SUB1, Activated RNA polymerase II transcriptional coactivator p15 in Macaca mulatta

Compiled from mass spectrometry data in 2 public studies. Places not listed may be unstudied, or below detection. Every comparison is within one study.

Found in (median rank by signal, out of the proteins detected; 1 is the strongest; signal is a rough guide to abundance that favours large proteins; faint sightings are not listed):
- spleen — rank 250 of 6400 (1 study)
- thymus — rank 350 of 6800 (1 study)
- pancreas — rank 480 of 5300 (1 study)
- fallopian tube — rank 650 of 6400 (1 study)
- uterus — rank 570 of 4800 (1 study)
- stomach — rank 720 of 6600 (1 study)
- pituitary gland — rank 820 of 7200 (1 study)
- adrenal gland — rank 820 of 7100 (1 study)
- kidney — rank 770 of 5900 (1 study)
- duodenum — rank 770 of 5900 (1 study)
- ileocecum — rank 780 of 5300 (1 study)
- lung — rank 860 of 6200 (1 study)
- ovary — rank 800 of 4400 (1 study)
- thyroid gland — rank 860 of 5000 (1 study)
- facial skin — rank 800 of 3400 (1 study)
- primary visual cortex — rank 530 of 1200 (1 study)
- supramarginal gyrus — rank 1300 of 6200 (1 study)
- frontal pole — rank 1400 of 6000 (1 study)
- superior temporal gyrus — rank 1500 of 6000 (1 study)
- entorhinal cortex — rank 700 of 1300 (1 study)
- dorsolateral prefrontal cortex — rank 660 of 1100 (1 study)
- carotid artery — rank 1500 of 4500 (1 study)
- femoral artery — rank 1400 of 3500 (1 study)
- femoral vein — rank 1400 of 3300 (1 study)
- hypothalamus — rank 2200 of 6100 (1 study)
- liver — rank 2000 of 4900 (1 study)